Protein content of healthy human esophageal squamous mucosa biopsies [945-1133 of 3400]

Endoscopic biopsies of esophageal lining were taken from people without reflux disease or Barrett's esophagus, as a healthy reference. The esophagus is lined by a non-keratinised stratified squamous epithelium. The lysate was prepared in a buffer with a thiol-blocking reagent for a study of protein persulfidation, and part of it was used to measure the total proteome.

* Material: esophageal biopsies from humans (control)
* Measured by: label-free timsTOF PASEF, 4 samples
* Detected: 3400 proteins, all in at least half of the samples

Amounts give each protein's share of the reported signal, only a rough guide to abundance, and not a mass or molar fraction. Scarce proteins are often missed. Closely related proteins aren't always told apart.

945. PSMB3 – Proteasome subunit beta type-3 — 0.016%
946. SPATS2L – SPATS2-like protein — 0.016%
947. EPS8L3 – Epidermal growth factor receptor kinase substrate 8-like protein 3 — 0.016%
948. ATIC – Bifunctional purine biosynthesis protein ATIC — 0.016%
949. SF3B3 – Splicing factor 3B subunit 3 — 0.016%
950. CORO1B – Coronin-1B — 0.016%
951. RARS1 – Arginine--tRNA ligase, cytoplasmic — 0.016%
952. SH3KBP1 – SH3 domain-containing kinase-binding protein 1 — 0.016%
953. SHMT2 – Serine hydroxymethyltransferase, mitochondrial — 0.016%
954. DLD – Dihydrolipoyl dehydrogenase, mitochondrial — 0.016%
955. PSMD11 – 26S proteasome non-ATPase regulatory subunit 11 — 0.016%
956. CYB5R1 – NADH-cytochrome b5 reductase 1 — 0.016%
957. CHMP2A – Charged multivesicular body protein 2a — 0.016%
958. SHROOM3 – Protein Shroom3 — 0.016%
959. HNRNPA0 – Heterogeneous nuclear ribonucleoprotein A0 — 0.016%
960. OSTF1 – Osteoclast-stimulating factor 1 — 0.016%
961. TST – Thiosulfate sulfurtransferase — 0.016%
962. POF1B – Protein POF1B — 0.015%
963. CPT2 – Carnitine O-palmitoyltransferase 2, mitochondrial — 0.015%
964. PGRMC2 – Membrane-associated progesterone receptor component 2 — 0.015%
965. PLEKHA7 – Pleckstrin homology domain-containing family A member 7 — 0.015%
966. AIMP1 – Aminoacyl tRNA synthase complex-interacting multifunctional protein 1 — 0.015%
967. EPB41L1 – Band 4.1-like protein 1 — 0.015%
968. SERPINF1 – Pigment epithelium-derived factor — 0.015%
969. APEH – Acylamino-acid-releasing enzyme — 0.015%
970. DPYSL3 – Dihydropyrimidinase-related protein 3 — 0.015%
971. TOMM20 – Mitochondrial import receptor subunit TOM20 homolog — 0.015%
972. TNKS1BP1 – 182 kDa tankyrase-1-binding protein — 0.015%
973. TPSAB1 – Tryptase alpha/beta-1 — 0.015%
974. RTRAF – RNA transcription, translation and transport factor protein — 0.015%
975. MISP3 – Uncharacterized protein MISP3 — 0.015%
976. MATR3 – Matrin-3 — 0.015%
977. ARHGAP1 – Rho GTPase-activating protein 1 — 0.015%
978. RSU1 – Ras suppressor protein 1 — 0.015%
979. LAMP1 – Lysosome-associated membrane glycoprotein 1 — 0.015%
980. SNRPGP15 – Putative small nuclear ribonucleoprotein G-like protein 15 — 0.015%
981. PRKAR1A – cAMP-dependent protein kinase type I-alpha regulatory subunit — 0.015%
982. PNN – Pinin — 0.015%
983. COL6A2 – Collagen alpha-2(VI) chain — 0.015%
984. PSMA6 – Proteasome subunit alpha type-6 — 0.015%
985. TTLL12 – Tubulin--tyrosine ligase-like protein 12 — 0.015%
986. SLC1A5 – Neutral amino acid transporter B(0) — 0.015%
987. UCHL3 – Ubiquitin carboxyl-terminal hydrolase isozyme L3 — 0.015%
988. C6orf132 – Uncharacterized protein C6orf132 — 0.015%
989. FLOT1 – Flotillin-1 — 0.015%
990. S100A6 – Protein S100-A6 — 0.015%
991. DYNC1LI2 – Cytoplasmic dynein 1 light intermediate chain 2 — 0.015%
992. NECTIN4 – Nectin-4 — 0.015%
993. NSF – Vesicle-fusing ATPase — 0.015%
994. SH3GL1 – Endophilin-A2 — 0.015%
995. ALDH1A1 – Aldehyde dehydrogenase 1A1 — 0.015%
996. IARS2 – Isoleucine--tRNA ligase, mitochondrial — 0.015%
997. ITGB1 – Integrin beta-1 — 0.015%
998. CLCA2 – Calcium-activated chloride channel regulator 2 — 0.014%
999. CAV1 – Caveolin-1 — 0.014%
1000. CSDE1 – Cold shock domain-containing protein E1 — 0.014%
1001. SERPINH1 – Serpin H1 — 0.014%
1002. BCLAF1 – Bcl-2-associated transcription factor 1 — 0.014%
1003. CRYAB – Alpha-crystallin B chain — 0.014%
1004. PICALM – Phosphatidylinositol-binding clathrin assembly protein — 0.014%
1005. BCAS1 – Breast carcinoma-amplified sequence 1 — 0.014%
1006. GC – Vitamin D-binding protein — 0.014%
1007. HLA-B – HLA class I histocompatibility antigen, B alpha chain — 0.014%
1008. SYNM – Synemin — 0.014%
1009. GLOD4 – Glyoxalase domain-containing protein 4 — 0.014%
1010. TMX1 – Thioredoxin-related transmembrane protein 1 — 0.014%
1011. UGP2 – UTP--glucose-1-phosphate uridylyltransferase — 0.014%
1012. AGRN – Agrin — 0.014%
1013. MYO6 – Unconventional myosin-VI — 0.014%
1014. FLII – Protein flightless-1 homolog — 0.014%
1015. SSR4 – Translocon-associated protein subunit delta — 0.014%
1016. TPD52L1 – Tumor protein D53 — 0.014%
1017. PSME3 – Proteasome activator complex subunit 3 — 0.014%
1018. PDCD5 – Programmed cell death protein 5 — 0.014%
1019. UBE2V1 – Ubiquitin-conjugating enzyme E2 variant 1 — 0.014%
1020. MUC5AC – Mucin-5AC — 0.014%
1021. ESYT2 – Extended synaptotagmin-2 — 0.014%
1022. SNX1 – Sorting nexin-1 — 0.014%
1023. PDLIM7 – PDZ and LIM domain protein 7 — 0.014%
1024. SF3B2 – Splicing factor 3B subunit 2 — 0.014%
1025. RALA – Ras-related protein Ral-A — 0.014%
1026. TOMM70 – Mitochondrial import receptor subunit TOM70 — 0.014%
1027. NDUFA5 – NADH dehydrogenase [ubiquinone] 1 alpha subcomplex subunit 5 — 0.014%
1028. FAM25C – Protein FAM25C — 0.014%
1029. HSPA4L – Heat shock 70 kDa protein 4L — 0.014%
1030. ZYX – Zyxin — 0.014%
1031. ASPH – Aspartyl/asparaginyl beta-hydroxylase — 0.014%
1032. SLK – STE20-like serine/threonine-protein kinase — 0.014%
1033. EIF3K – Eukaryotic translation initiation factor 3 subunit K — 0.014%
1034. FBLN1 – Fibulin-1 — 0.014%
1035. SF3A1 – Splicing factor 3A subunit 1 — 0.014%
1036. ANXA8 – Annexin A8 — 0.014%
1037. RUVBL2 – RuvB-like 2 — 0.014%
1038. SNRPA – U1 small nuclear ribonucleoprotein A — 0.014%
1039. MYL9 – Myosin regulatory light polypeptide 9 — 0.014%
1040. MAL2 – Protein MAL2 — 0.014%
1041. CBR4 – 3-oxoacyl-[acyl-carrier-protein] reductase — 0.014%
1042. DIAPH2 – Protein diaphanous homolog 2 — 0.014%
1043. PAPSS2 – Bifunctional 3'-phosphoadenosine 5'-phosphosulfate synthase 2 — 0.014%
1044. TRAP1 – Heat shock protein 75 kDa, mitochondrial — 0.014%
1045. ATP4A – Potassium-transporting ATPase alpha chain 1 — 0.014%
1046. ARL6IP5 – PRA1 family protein 3 — 0.014%
1047. SF1 – Splicing factor 1 — 0.014%
1048. LRRC47 – Leucine-rich repeat-containing protein 47 — 0.014%
1049. ACAA2 – 3-ketoacyl-CoA thiolase, mitochondrial — 0.014%
1050. LRP1 – Prolow-density lipoprotein receptor-related protein 1 — 0.014%
1051. LGALS3BP – Galectin-3-binding protein — 0.014%
1052. ECI1 – Enoyl-CoA delta isomerase 1, mitochondrial — 0.014%
1053. SAR1B – Small COPII coat GTPase SAR1B — 0.014%
1054. CYFIP1 – Cytoplasmic FMR1-interacting protein 1 — 0.014%
1055. REL – Proto-oncogene c-Rel — 0.014%
1056. DDT – D-dopachrome decarboxylase — 0.014%
1057. RTCB – RNA-splicing ligase RtcB homolog — 0.014%
1058. RBM39 – RNA-binding protein 39 — 0.014%
1059. PDCD6 – Programmed cell death protein 6 — 0.014%
1060. MSH2 – DNA mismatch repair protein Msh2 — 0.013%
1061. MYDGF – Myeloid-derived growth factor — 0.013%
1062. NUMA1 – Nuclear mitotic apparatus protein 1 — 0.013%
1063. SCGN – Secretagogin — 0.013%
1064. PSMA3 – Proteasome subunit alpha type-3 — 0.013%
1065. SKIC2 – Superkiller complex protein 2 — 0.013%
1066. SRI – Sorcin — 0.013%
1067. MYO5B – Unconventional myosin-Vb — 0.013%
1068. GLRX3 – Glutaredoxin-3 — 0.013%
1069. MRPS22 – Small ribosomal subunit protein mS22 — 0.013%
1070. CYCS – Cytochrome c — 0.013%
1071. AK3 – GTP:AMP phosphotransferase AK3, mitochondrial — 0.013%
1072. ABCA13 – ATP-binding cassette sub-family A member 13 — 0.013%
1073. PSMB2 – Proteasome subunit beta type-2 — 0.013%
1074. CHTOP – Chromatin target of PRMT1 protein — 0.013%
1075. TIAM1 – Rho guanine nucleotide exchange factor TIAM1 — 0.013%
1076. STRAP – Serine-threonine kinase receptor-associated protein — 0.013%
1077. GOSR2 – Golgi SNAP receptor complex member 2 — 0.013%
1078. NME1 – Nucleoside diphosphate kinase A — 0.013%
1079. ACTR1A – Alpha-centractin — 0.013%
1080. PSMD14 – 26S proteasome non-ATPase regulatory subunit 14 — 0.013%
1081. F2 – Prothrombin — 0.013%
1082. HMGCS1 – Hydroxymethylglutaryl-CoA synthase, cytoplasmic — 0.013%
1083. FBL – rRNA 2'-O-methyltransferase fibrillarin — 0.013%
1084. PARP1 – Poly [ADP-ribose] polymerase 1 — 0.013%
1085. TPM1 – Tropomyosin alpha-1 chain — 0.013%
1086. CFB – Complement factor B — 0.013%
1087. AK1 – Adenylate kinase isoenzyme 1 — 0.013%
1088. GPD2 – Glycerol-3-phosphate dehydrogenase, mitochondrial — 0.013%
1089. MAPK3 – Mitogen-activated protein kinase 3 — 0.013%
1090. PIGR – Polymeric immunoglobulin receptor — 0.013%
1091. ATP6V1D – V-type proton ATPase subunit D — 0.013%
1092. CUL1 – Cullin-1 — 0.013%
1093. AIF1L – Allograft inflammatory factor 1-like — 0.013%
1094. PDHA1 – Pyruvate dehydrogenase E1 component subunit alpha, somatic form, mitochondrial — 0.013%
1095. UGDH – UDP-glucose 6-dehydrogenase — 0.013%
1096. SULT1B1 – Sulfotransferase 1B1 — 0.013%
1097. PHLDB1 – Pleckstrin homology-like domain family B member 1 — 0.013%
1098. CLIP1 – CAP-Gly domain-containing linker protein 1 — 0.013%
1099. PCMT1 – Protein-L-isoaspartate(D-aspartate) O-methyltransferase — 0.013%
1100. CAPNS2 – Calpain small subunit 2 — 0.013%
1101. ABLIM1 – Actin-binding LIM protein 1 — 0.013%
1102. PDHX – Pyruvate dehydrogenase protein X component, mitochondrial — 0.013%
1103. PCYOX1 – Prenylcysteine oxidase 1 — 0.013%
1104. HUWE1 – E3 ubiquitin-protein ligase HUWE1 — 0.013%
1105. ANXA7 – Annexin A7 — 0.013%
1106. PPP1CB – Serine/threonine-protein phosphatase PP1-beta catalytic subunit — 0.013%
1107. RAB5A – Ras-related protein Rab-5A — 0.013%
1108. PSMD7 – 26S proteasome non-ATPase regulatory subunit 7 — 0.013%
1109. PTGR1 – Prostaglandin reductase 1 — 0.013%
1110. SUN2 – SUN domain-containing protein 2 — 0.013%
1111. FUCA1 – Tissue alpha-L-fucosidase — 0.013%
1112. VPS35 – Vacuolar protein sorting-associated protein 35 — 0.013%
1113. SYTL2 – Synaptotagmin-like protein 2 — 0.013%
1114. RAB11FIP1 – Rab11 family-interacting protein 1 — 0.013%
1115. ETF1 – Eukaryotic peptide chain release factor subunit 1 — 0.013%
1116. DARS1 – Aspartate--tRNA ligase, cytoplasmic — 0.012%
1117. SDC1 – Syndecan-1 — 0.012%
1118. NUDC – Nuclear migration protein nudC — 0.012%
1119. DHX15 – ATP-dependent RNA helicase DHX15 — 0.012%
1120. DDRGK1 – DDRGK domain-containing protein 1 — 0.012%
1121. ABCA1 – Phospholipid-transporting ATPase ABCA1 — 0.012%
1122. CCDC47 – PAT complex subunit CCDC47 — 0.012%
1123. NOP58 – Nucleolar protein 58 — 0.012%
1124. USH1C – Harmonin — 0.012%
1125. RBBP4 – Histone-binding protein RBBP4 — 0.012%
1126. SEPTIN8 – Septin-8 — 0.012%
1127. MPST – 3-mercaptopyruvate sulfurtransferase — 0.012%
1128. CLU – Clusterin — 0.012%
1129. PFDN2 – Prefoldin subunit 2 — 0.012%
1130. SORBS2 – Sorbin and SH3 domain-containing protein 2 — 0.012%
1131. ARFGEF3 – Brefeldin A-inhibited guanine nucleotide-exchange protein 3 — 0.012%
1132. CHGA – Chromogranin-A — 0.012%
1133. VPS26A – Vacuolar protein sorting-associated protein 26A — 0.012%